Vitamin D3

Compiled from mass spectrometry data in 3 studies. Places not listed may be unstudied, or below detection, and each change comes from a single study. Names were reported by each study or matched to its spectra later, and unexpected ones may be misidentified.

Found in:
- heart (Mus musculus)	1 study
- cerebral cortex (Rattus norvegicus)	1 study
- whole tadpole (Xenopus tropicalis)	1 study

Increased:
- post-stroke depression model vs sham operation, in brain cortex of rats: 1.8x (n=6)